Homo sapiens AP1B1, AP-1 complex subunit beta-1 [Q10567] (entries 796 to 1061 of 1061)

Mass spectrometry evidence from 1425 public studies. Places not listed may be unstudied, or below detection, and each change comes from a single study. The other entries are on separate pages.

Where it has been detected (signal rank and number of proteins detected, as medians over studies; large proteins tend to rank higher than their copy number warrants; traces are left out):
- JSQ-3 cells [#1700 of 3300 (1 study)]
- ECRF24 cells [#1700 of 3300 (1 study)]
- HSMM-C3 cells [#1900 of 4100 (1 study)]
- PC-3 and PC-3M cells [#1600 of 2600 (1 study)]
- bronchoalveolar lavage fluid [#1400 of 2000 (3 studies, 540 to 1700)]
- Patu-T cells [#1600 of 2800 (1 study)]
- femoral artery [#1900 of 3600 (1 study)]
- foreskin fibroblasts [#1700 of 3000 (3 studies, 970 to 2500)]
- cardiac organoids [#2300 of 5200 (2 studies)]
- muscle-tendon tissue [#1700 of 3000 (1 study)]
- hippocampal graft (Homo sapiens with Mus musculus) [#2700 of 7600 (1 study)]
- umbilical cord blood [#1500 of 2200 (1 study)]
- colon submucosa/wall [#1700 of 3000 (1 study)]
- left ventricle myocardium [#1600 of 2700 (1 study)]
- OMM2.3 cells [#1800 of 3300 (1 study)]
- BxPC-3 cells [#1900 of 3300 (3 studies, 510 to 1900)]
- H226 cells [#1800 of 3100 (1 study)]
- KM12L4a cells [#2500 of 5600 (1 study)]
- H1792 cells [#1800 of 2900 (1 study)]
- left atrium [#2400 of 5300 (1 study)]
- skeletal muscle fibers [#1600 of 2400 (2 studies, 1600 to 1700)]
- A549 cells (Homo sapiens with Severe acute respiratory syndrome coronavirus 2) [#2100 of 4100 (4 studies, 1300 to 2800)]
- amniotic fluid cells [#1800 of 2700 (1 study)]
- embryoid bodies [#2900 of 7200 (1 study)]
- SaOS-2 cells [#2500 of 5400 (2 studies, 940 to 4100)]
- heart [#2400 of 4300 (2 studies)]
- SK-N-BE(2)-C cells [#2500 of 4700 (1 study)]
- right atrium [#2700 of 5200 (2 studies, 2300 to 3000)]
- neuroblastoma cells [#2300 of 3800 (1 study)]
- craniopharyngioma [#2200 of 3600 (1 study)]
- H9 embryonic stem cells [#2500 of 4600 (1 study)]
- left ventricle [#2700 of 5000 (5 studies, 1800 to 2800)]
- HFF cells infected with parasites (Toxoplasma gondii with Homo sapiens) [#2400 of 4000 (1 study)]
- entorhinal cortex [#2700 of 4800 (1 study)]
- HK-2 cells (Homo sapiens with Severe acute respiratory syndrome coronavirus 2) [#2500 of 4300 (1 study)]
- OV231 cells [#3300 of 7200 (1 study)]
- occipital artery [#2500 of 4200 (1 study)]
- cardiac microtissue [#2300 of 3300 (1 study)]
- PEO1 cells [#3200 of 6300 (1 study)]
- QH cells [#2400 of 3500 (1 study)]
- temporal artery [#2700 of 4200 (1 study)]
- right atrial appendage [#2600 of 3900 (1 study)]
- SW480 and SW620 cells [#2600 of 3700 (1 study)]
- perirhinal cortex [#3000 of 4900 (1 study)]
- nasal mucosa [#2800 of 4000 (1 study)]
- soleus muscle [#3000 of 4700 (2 studies, 2300 to 3800)]
- CA1 region of hippocampus [#3300 of 5300 (1 study)]
- BT40 cells [#3100 of 4600 (1 study)]

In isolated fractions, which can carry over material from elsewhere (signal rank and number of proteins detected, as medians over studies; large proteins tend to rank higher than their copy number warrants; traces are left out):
- K562 cells, lysosomes [#110 of 3700 (1 study)]
- MCF-7 cells, extracellular vesicles [#160 of 2300 (2 studies, 140 to 180)]
- HEK293T cells, gel filtration complex fractions [#140 of 1500 (1 study)]
- BJ fibroblasts, protein aggregates [#140 of 1500 (1 study)]
- PC-3 cells, membranes [#250 of 4600 (1 study)]
- LAPC-4 cells, extracellular vesicles [#290 of 5600 (1 study)]
- pancreatic cancer cell lines, nucleus [#230 of 2800 (1 study)]
- fetal cortex cerebroids, insoluble extracellular matrix fraction [#240 of 2500 (1 study)]
- K562 cells, lysosomal insoluble fraction [#310 of 3600 (1 study)]
- HEK293T cells, microsomes [#420 of 6400 (1 study)]
- adipocytes, mitochondria [#230 of 2000 (1 study)]
- angular gyrus, Sarkosyl-soluble fraction [#330 of 4000 (1 study)]
- vascular smooth muscle cells, extracellular vesicles [#340 of 3900 (1 study)]
- RT4 cells, amyloid fraction [#200 of 1300 (1 study)]
- Caco-2 cells, membranes [#300 of 2600 (1 study)]
- pancreatic cancer cell lines, cell surface [#360 of 3600 (1 study)]
- colorectal cancer organoids, culture medium [#380 of 3700 (1 study)]
- MT-2 cells, culture medium (Homo sapiens with human T-lymphotropic virus 1) [#200 of 830 (1 study)]
- A549 cells, late endosomes (Homo sapiens with Influenza A virus) [#590 of 7200 (1 study)]
- naive pluripotent stem cells, chromatin [#520 of 5600 (1 study)]
- A549 cells, early endosomes (Homo sapiens with Influenza A virus) [#620 of 7400 (1 study)]
- retina, extracellular vesicles [#260 of 1300 (1 study)]
- HEK293 cells, culture medium [#370 of 2500 (1 study)]
- HCT116 cells, membranes [#460 of 3800 (1 study)]
- bronchoalveolar lavage fluid, depleted of abundant proteins [#320 of 1700 (1 study)]
- SK-BR-3 cells, membranes [#390 of 2500 (1 study)]
- cerebral cortex, synaptoneurosomes [#580 of 5400 (1 study)]
- fibroblasts, cytosol (Homo sapiens with Murine respirovirus) [#610 of 5900 (1 study)]
- MRC-5 cells, membranes [#240 of 870 (1 study)]
- brain microvascular endothelial cells, extracellular vesicles [#440 of 2900 (1 study)]
- fibroblasts, cytosol [#640 of 6100 (1 study)]
- angular gyrus, sarkosyl-insoluble fraction [#730 of 7500 (1 study)]
- liver, microsomes [#550 of 3800 (1 study)]
- fibroblasts, organelles (Homo sapiens with Murine respirovirus) [#750 of 6700 (1 study)]
- fibroblasts, organelles [#750 of 6700 (1 study)]
- liver, low-speed pellet [#550 of 3600 (1 study)]
- nasal epithelial cells, mucus [#580 of 4000 (1 study)]
- 3D bone model, culture medium [#440 of 2300 (1 study)]
- bronchial epithelial cells, mucus [#580 of 4000 (1 study)]
- Expi293F cells, extracellular vesicles [#500 of 2900 (1 study)]
- DiFi cells, extracellular nanoparticles [#340 of 1300 (1 study)]
- HEK293T cells, lysosomes [#500 of 2700 (1 study)]
- brain, extracellular vesicles [#470 of 2400 (2 studies, 130 to 800)]
- HEK293F cells, cytosol [#520 of 2900 (1 study)]
- neutrophils, cytosol [#380 of 1500 (1 study)]
- HepG2 cells, mitochondria [#400 of 1700 (1 study)]
- HEK293 cells, cytosol [#580 of 3500 (1 study)]
- NCCIT cells, membranes [#580 of 3400 (1 study)]
- HEK293 cells, soluble fraction [#670 of 4300 (1 study)]
- pancreatic cancer cell lines, culture medium [#560 of 2900 (2 studies, 240 to 890)]
- LNCaP cells, extracellular vesicles [#660 of 3800 (1 study)]
- middle frontal gyrus, membranes [#450 of 1700 (1 study)]
- T47D cells, mitochondria [#500 of 2100 (1 study)]
- iPSC-derived astrocytes, culture medium [#640 of 3100 (1 study)]
- retinal pigment epithelium, mitochondria-enriched fraction [#740 of 4100 (1 study)]
- retina, lysis buffer extract [#780 of 4400 (1 study)]
- fetal cortex cerebroids, soluble ECM fraction [#630 of 2800 (1 study)]
- PNT2 cells, membranes [#660 of 3000 (1 study)]
- U2OS cells, microtubule-enriched residue [#640 of 2800 (1 study)]
- engineered vascular tissue, soluble extract [#1100 of 8100 (1 study)]
- NB-EBC1 cells, plasma membrane [#860 of 5000 (1 study)]
- Caco-2 cells, culture medium [#550 of 2000 (1 study)]
- glioblastoma cells, culture medium [#600 of 2300 (2 studies, 530 to 670)]
- blood plasma, extracellular vesicles [#650 of 2700 (2 studies, 500 to 790)]
- HEK293T cells, FUS droplets [#610 of 2400 (1 study)]
- IMR-90 cells, insoluble fraction [#1100 of 7300 (1 study)]
- HUVEC, culture medium [#730 of 3100 (1 study)]
- T128 cells, cell surface [#690 of 2800 (1 study)]
- HEK293F cells, cytoplasm [#1000 of 5700 (1 study)]
- engineered vascular tissue, ECM-enriched extract (guanidine) [#1200 of 7800 (1 study)]
- cerebral cortex, microvessels [#1000 of 6100 (1 study)]
- MOLM-14 cells, extracellular vesicles [#770 of 2800 (1 study)]
- ARPE-19 cells, early endosomes [#740 of 2600 (1 study)]
- HEK293 cells, mitochondria [#1300 of 7000 (2 studies, 990 to 1500)]
- LS1034 cells, culture medium [#1100 of 5700 (1 study)]
- HBEC34-KT cells, culture medium [#1100 of 5000 (1 study)]
- SK-N-AS cells, plasma membrane [#1000 of 4400 (1 study)]
- HEK293T cells, extracellular vesicles [#990 of 4200 (1 study)]
- HEK293F cells, microsomes [#930 of 3500 (1 study)]
- virions (Human betaherpesvirus 5 with Homo sapiens) [#830 of 2800 (1 study)]
- RPE1 cells, chromatin [#1100 of 4600 (1 study)]
- cancer-associated fibroblasts, culture medium [#1000 of 4100 (1 study)]
- HCT116 cells, nucleus [#1100 of 4700 (1 study)]
- metastatic melanoma tissue, extracellular vesicles [#1300 of 6000 (1 study)]
- lung cancer cell lines, culture medium [#1100 of 4100 (1 study)]
- K562 cells, NP-40-soluble fraction [#1200 of 5400 (1 study)]
- ASC52telo cells, extracellular vesicles [#1100 of 3700 (1 study)]
- white matter, extracellular vesicles [#1000 of 3500 (1 study)]
- colorectal cancer cell lines, culture medium [#1100 of 4100 (1 study)]
- foreskin fibroblasts, cytoplasm [#1300 of 5900 (1 study)]
- BEAS-2B cells, cytoplasm [#1100 of 3800 (1 study)]
- NBL-S cells, plasma membrane [#1200 of 4800 (1 study)]
- SH-SY5Y cells, plasma membrane [#1200 of 4600 (1 study)]
- SK-N-BE(2)-C cells, plasma membrane [#1300 of 4900 (1 study)]
- Huh7 cells, cytoplasm [#1400 of 5700 (1 study)]
- IMR-90 cells, soluble fraction [#1600 of 7100 (1 study)]
- foreskin fibroblasts, nucleus [#1300 of 4500 (1 study)]
- neuroblastoma xenograft, plasma membrane [#1300 of 4500 (1 study)]
- Jurkat cells, extracellular vesicles [#1400 of 4600 (1 study)]
- spinal cord, synaptoneurosomes [#1600 of 5500 (1 study)]
- glioblastoma cells, mitochondria-associated membranes [#1900 of 7500 (1 study)]

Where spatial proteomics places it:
- cytosol, including cytoskeleton [NCI-H322 cells, U251 cells]
- plasma membrane (UniProt gives Golgi and cytoplasmic vesicle) [fibroblasts]
- cytosol [iPSC-CMs]

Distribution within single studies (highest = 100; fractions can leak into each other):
- PC-3 cells 100, RERF-LC-KJ cells 45, ABC-1 cells 10
- hCMEC/D3 cells plasma membrane 100, hCMEC/D3 cells crude membranes 85, HBMEC/ciB cells plasma membrane 54, HBMEC/ciB cells crude membranes 43
- HCC70 cells 100, MCF7 cells 93, SK-BR-3 cells 82, LCC2 cells 69, down to BT-549 cells 51
- HCC1419 cells 100, MCF7 cells 84, BT-20 cells 73, T47D cells 69, down to HCC38 cells 47
- Kupffer cells 100, liver sinusoidal endothelial cells 41, hepatic stellate cells 33, hepatocytes 23
- SET-2 cells 100, MV4-11 cells 95, PL-21 cells 90, MOLM-13 cells 87, down to HL-60 cells 40
- SK-MEL-1 cells 100, G-361 cells 82, A375 cells 68, RPMI-7951 cells 64, down to SH-4 cells 42
- BE-13 cells 100, MOLT-14 cells 81, TMD5 cells 63, KOPN-8 cells 63, down to ALL-PO cells 20
- COG-LL-394h cells 100, CCRF-SB cells 89, BE-13 cells 87, MHH-CALL-4 cells 85, down to NALM-6 cells 34
- TT cells 100, COR-L24 cells 74, SU.86.86 cells 65, KYSE-270 cells 20
- stromal vascular fraction 100, white adipose tissue 66, adipocytes 33
- Hep3B cells 100, Huh7 cells 93, HepG2 cells 74, SNU-387 cells 71, down to HLE cells 40
- SW1990 cells 100, HPAC cells 82, AsPC-1 cells 80, Panc 10.05 cells 53, down to PANC-1 cells 44
- Hep3B cells 100, Huh7 cells 93, HepG2 cells 74, SNU-387 cells 70, down to HLE cells 40
- bone marrow reticulocytes 100, reticulocytes 43, red blood cells 11
- fractions of neural stem cells: cytosol 100, whole 75, nucleus 29
- T47D cells mitochondria 100, MCF-12F cells mitochondria 4, MDA-MB-231 cells mitochondria 1
- fractions of HEK293T cells: microsomes 100, whole 79, REEP5-positive ER membrane vesicles 54

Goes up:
- human 22Rv1 prostate cancer cells vs human RWPE-1 benign prostate epithelial cells | 22Rv1 prostate cancer cells vs benign RWPE-1 cells, both in MEM | 1.9x (n=3)
- human bone marrow reticulocytes vs human circulating reticulocytes isolated from peripheral blood | bone marrow (immature) reticulocytes vs circulating reticulocytes | 2.1x (n=4)
- human Calu-3 cells | SARS-CoV-2 infection (24 h) vs mock | 1.6x (n=3)
- engineered cardiac microtissues from human embryonic stem cell-derived cardiomyocytes and fibroblasts | hESC-macrophage engraftment vs no macrophages, day 3 | 2.3x (n=7)
- engineered cardiac microtissues from human embryonic stem cell-derived cardiomyocytes and fibroblasts | hESC-macrophage engraftment vs no macrophages, day 14 | 1.6x (n=9)
- human cerebral organoids derived from stem cells | day 70 vs day 0 of differentiation | 1.5x (n=4)
- human cerebral organoids derived from stem cells | day 120 vs day 0 of differentiation | 1.6x (n=4)
- 10-week cortical organoids differentiated from human induced pluripotent stem cells vs human induced pluripotent stem cells (UCLiOO017-A-1 line) | cortical organoids (IDMA medium) vs undifferentiated iPSCs | 2.3x (n=3)
- 10-week cortical organoids differentiated from human induced pluripotent stem cells vs human induced pluripotent stem cells (UCLiOO017-A-1 line) | cortical organoids (BrainPhys medium) vs undifferentiated iPSCs | 1.7x (n=3)
- urea-soluble insoluble fraction of human HEK293 cells transfected with huntingtin exon 1 constructs | Httex1 72Q vs Httex1 16Q | 3x (n=3)
- extracellular vesicles from human HEK-293T cells | TSPAN3 overexpression vs CD63 overexpression | 2.2x (n=3)
- human HEK293T cells | abasic-modified miR-34a vs negative control siRNA | 1.4x (n=5)
- human HEK293T cells | MG132 vs DMSO in cysteine-free medium | 2.1x (n=4)
- human hTERT RPE-1 retinal pigment epithelial cells | ionizing radiation-induced senescence vs proliferating cells | 1.6x (n=4)
- human Huh7.5 hepatoma cells transduced with lentivirus | Zika virus infection vs mock, in empty-vector control cells | 1.7x (n=4)
- induced hepatocytes differentiated from human iPSCs in culture vs human induced pluripotent stem cells | induced hepatocytes vs iPSCs, both control | 1.8x (n=5)
- human iPSC-derived NGN2-induced glial-free excitatory neurons (igNeurons) differentiated from iPSCs | 9 days of differentiation vs undifferentiated iPSCs | 2x (n=3)
- human iPSC-derived NGN2-induced glial-free excitatory neurons (igNeurons) differentiated from iPSCs | day 40 neurons vs undifferentiated iPSCs | 2.5x (n=3)
- human induced pluripotent stem cells differentiated into keratinocytes in culture | day 17 of differentiation vs day 0 | 1.6x (n=5)
- human KOLF2.1J iPSCs differentiated into neurons in culture | day 10 of neuronal differentiation vs undifferentiated iPSCs | 1.6x (n=5)
- human KOLF2.1J iPSCs differentiated into neurons in culture | day 14 of neuronal differentiation vs undifferentiated iPSCs | 1.7x (n=5)
- human KOLF2.1J iPSCs differentiated into neurons in culture | day 21 of neuronal differentiation vs undifferentiated iPSCs | 1.7x (n=5)
- human KOLF2.1J iPSCs differentiated into neurons in culture | day 28 of neuronal differentiation vs undifferentiated iPSCs | 1.7x (n=5)
- human Ff-I01 iPSCs differentiated into hepatocyte-like cells in 2D culture | day 17 of differentiation vs day 0 iPSCs | 1.5x (n=2)
- human Ff-I01 iPSCs differentiated into hepatocyte-like cells in 2D culture | day 21 of differentiation vs day 0 iPSCs | 2x (n=3)
- human jejunal enteroids derived from adult stem cells | apical-out suspension culture vs Matrigel culture, both in differentiation medium for 6 days | 1.6x (n=4)
- human LNCaP prostate cancer cells vs human RWPE-1 benign prostate epithelial cells | LNCaP prostate cancer cells vs benign RWPE-1 cells, both in MEM | 1.6x (n=3)
- human LNCaP cells grown in charcoal-stripped serum medium | 10 nM R1881 vs ethanol vehicle | 1.6x (n=3)
- human LUHMES cells differentiated towards neurons in culture | day 15 of differentiation vs day 0, wild type | 1.7x (n=3)
- membrane proteins from human lung adenocarcinoma cell lines | CL1-5 cell line vs CL1-0 cell line | 1.7x (n=3)
- airway cells laser-microdissected from human lung tissue sections | fibrotic honeycomb airways vs non-fibrotic control airways | 2.1x (n=6)
- human MDA-MB-231 breast cancer cells | palbociclib (7 days) vs DMSO, in serum-containing medium | 1.6x (n=2)
- human MDA-MB-231 breast cancer cells | palbociclib (7 days) vs DMSO, serum-free medium for the last 24 h | 1.6x (n=3)
- serum-free culture medium of human MDA-MB-231 breast cancer cells | palbociclib (7 days) vs DMSO | 1.4x (n=3)
- pancreatic cells differentiated in vitro from human embryonic stem cell line HUES8 | day 59 duct-like organoids vs day 13 pancreatic progenitors | 1.3x (n=3)
- human PC3 prostate cancer cells vs human RWPE-1 benign prostate epithelial cells | PC3 prostate cancer cells vs benign RWPE-1 cells, both in MEM | 1.6x (n=3)
- human RPE1 cells arrested in G1 with palbociclib | palbociclib alone (enlarged) vs palbociclib plus Torin1 for 6 days | 1.5x (n=3)
- human RPE1 cells arrested in G1 with palbociclib | enlarged cells vs contact-inhibited cells, both in palbociclib for 6 days | 1.4x (n=3)
- culture supernatant of human THP-1 cells | TNF plus cycloheximide (24 h) vs before treatment | 2.1x (n=4)
- human WI-38 fibroblast cells | aging vs control | 1.3x

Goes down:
- human BxPC-3 pancreatic ductal adenocarcinoma cells | RS-35d (20 µM, 24 h) vs DMSO vehicle | 2.3x (n=3)
- extracellular vesicles isolated from the interstitium of human colon tissue | colon tumour vs non-tumour mucosa | 1.6x (n=10)
- conditioned medium of human DiFi colorectal cancer cells | 3D bioreactor vs 2D plate culture, exomeres | 2.1x (n=3)
- conditioned medium of human DiFi colorectal cancer cells | 3D bioreactor vs 2D plate culture, supermeres | 6.9x (n=3)
- lysosomes purified from human HEK293T cells | LYSET knockout vs wild type | 1.6x (n=3)
- human HEK293T cells | MARCHF6 knockout vs non-targeting control | 1.3x (n=3)
- human HFFF-TERT fibroblasts | MG132 (from 2 h after infection) vs no MG132, in vaccinia virus infection at 12 h | 1.3x (n=3)
- human induced pluripotent stem cells 201B7 vs human dermal fibroblasts HDF1388 in culture | iPSC 201B7 vs parental dermal fibroblasts | 3.6x (n=3)
- human Ff-I01 iPSCs differentiated into hepatocyte-like cells in 2D culture | day 7 of differentiation vs day 0 iPSCs | 1.5x (n=3)
- human LM3 hepatocellular carcinoma cells | MALAT1 knockdown vs negative control | 1.6x (n=3)
- in vitro polarized macrophages derived from blood monocytes of healthy donors | M1 polarization (LPS + IFN-gamma) vs M2 polarization (IL-4 + IL-13) | 1.7x (n=3)
- primary human myotubes differentiated in culture from skeletal muscle myoblasts in serum-free medium | IGF1 supplementation vs none, day 3 of differentiation | 1.8x (n=4)
- primary human myotubes differentiated in culture from skeletal muscle myoblasts in serum-free medium | IGF1 supplementation vs none, day 8 of differentiation | 2.3x (n=4)
- primary human myotubes differentiated in culture from skeletal muscle myoblasts in serum-free medium | IGF1 supplementation vs none, day 10 of differentiation | 2.5x (n=4)
- formalin-fixed paraffin-embedded pancreas tissue from people | acinar cell carcinoma vs normal | 1.8x (n=9)
- formalin-fixed paraffin-embedded pancreas tissue from people | pancreatoblastoma vs normal | 1.7x (n=9)
- human erythrocytes isolated from peripheral blood vs human circulating reticulocytes isolated from peripheral blood | erythrocytes vs circulating reticulocytes | 3.8x (n=4)
- in vitro stimulated primary human T cells | chronic vs acute stimulation at day 8 | 1.6x (n=3)
- decalcified lumbar vertebral cancellous bone from human cadavers | osteoblastic vs osteolytic prostate cancer bone metastasis | 1.4x (n=14)

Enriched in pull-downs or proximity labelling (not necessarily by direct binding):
- anti-FLAG pull-downs from human CHLA-06 atypical teratoid rhabdoid tumor cells | 3xFLAG-AMBRA1 pull-down vs 3xFLAG alone, both with pevonedistat | 2.2x (n=5)
- immunoprecipitates from human chronic lymphocytic leukemia cells vs immunoprecipitates from human B-cell lysates | TCL1A antibody pull-down vs IgG isotype control | 2.4x (n=3)
- anti-GFP pull-downs from human HEK293 cells infected with ASFV | GFP-MGF360-21R pull-down vs GFP alone | 2.3x (n=3)
- anti-FLAG pull-downs from human HEK293T cells expressing Flag-CDR1 vs anti-FLAG pull-downs from parental human HEK293T cells | Flag-CDR1 pull-down vs parental cell pull-down | 2.5x (n=3)
- acyl-biotin exchange pull-downs from human umbilical vein endothelial cells (HUVEC) | hydroxylamine-treated vs no-hydroxylamine control, oleic acid-treated cells | quantified only in OA +HA (n=2)
- immunoprecipitates from human induced pluripotent stem cells | anti-G9a pull-down vs control IgG pull-down | quantified only in G9a IP (n=3, technical repeats)

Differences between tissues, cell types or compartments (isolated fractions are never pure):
- Homo sapiens | primary adipocytes vs stromal vascular fraction | 2.9x lower (n=7)
- guanidine-HCl extracts of thoracic aortic aneurysm tissue from patients | anion exchange late peak vs protein extract | 5.6x higher (n=3)
- archival FFPE triple-negative breast cancer tissue, laser-microdissected cellular neighborhoods | immune-enriched vs tumor-enriched cellular neighborhood | 2x higher (n=4)
- Homo sapiens CD4+ T cells | nucleus vs cytosol, resting cells | 2.6x lower (n=3)
- Homo sapiens CD4+ T cells | membrane/organelle fraction vs cytosol, resting cells | 1.8x lower (n=3)
- Homo sapiens | CD8+ T cells vs B cells | 1.8x lower (n=4)
- cortical brain tissue of healthy adult humans | isolated cerebral vessels vs bulk cortical tissue | 2.4x lower (n=4)
- conditioned medium of human DiFi colorectal cancer cells | exomeres vs extracellular vesicle pellet, 2D culture | 2x higher (n=3)
- conditioned medium of human DiFi colorectal cancer cells | supermeres vs extracellular vesicle pellet, 3D culture | 7.2x lower (n=3)
- conditioned medium of human DiFi colorectal cancer cells grown in a 3D hollow-fiber bioreactor | heavy EVs vs small EVs | quantified only in Small EVs (n=4)
- conditioned medium of human DiFi colorectal cancer cells grown in a 3D hollow-fiber bioreactor | non-vesicular fraction vs small EVs | quantified only in Small EVs (n=4)
- Homo sapiens | fibroblasts vs iPSCs | 1.4x higher (n=3)
- Homo sapiens | foreskin fibroblasts vs H9 embryonic stem cells | 1.4x higher (n=3)
- Homo sapiens | foreskin fibroblasts vs HS980 embryonic stem cells | 1.4x higher (n=3)
- Homo sapiens plasma membrane | HBMEC/ciB vs hCMEC/D3 plasma membrane | 1.8x lower (n=3)
- Homo sapiens HEK293F cells | nuclear fraction vs cytoplasmic fraction | 2.6x lower (n=4)
- Homo sapiens iPSC-derived cortical neurons | neurites vs somata, wild-type ZNF804A | 1.6x higher (n=5)
- laser-microdissected formalin-fixed paraffin-embedded lung sections from people with idiopathic pulmonary fibrosis | blood vessels vs alveoli | 1.9x lower (n=3)
- Homo sapiens | MCF-7 vs HEK293 cells | 2.2x higher (n=3)
- extracellular vesicles from human MDA-MB-231 breast cancer cells | MoVes vs small EVs | 1.6x higher (n=3)
- Homo sapiens | monocytes vs CD8+ T cells | 2x higher (n=4)
- human neural stem cells | nucleus vs whole cell input | 2.3x lower (n=4)
- human neural stem cells | nucleus vs cytosol | 3.2x lower (n=4)
- Homo sapiens | stroma vs tumor epithelium | 1.6x lower (n=15)
- Homo sapiens skeletal muscle | type II vs type I fibers, before training | 1.6x higher (n=12)
- Homo sapiens skeletal muscle | type II vs type I fibers, before training | 1.7x higher (n=12)
- human SW620 colorectal cancer cells | large extracellular vesicles vs cell lysate | 1.8x higher (n=3)
- human SW620 colorectal cancer cells | small membrane-bound remnants vs cell lysate | 2x higher (n=3)
- Homo sapiens trophectoderm stem cells | extruded nanovesicles vs whole cell lysate | 1.7x lower (n=5)

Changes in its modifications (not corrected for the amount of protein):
- Y136 tyrosine phosphorylation (Q10567): human TMD8 B-cell lymphoma cells expressing analog-sensitive CSK-T266G | 3-IB-PP1 (15 min) vs DMSO | 1.5x lower (n=2)
- Y277 phosphorylation (Q10567): human pancreatic tissue | pancreatic tumor vs non-tumor tissue | 3.8x lower (n=15)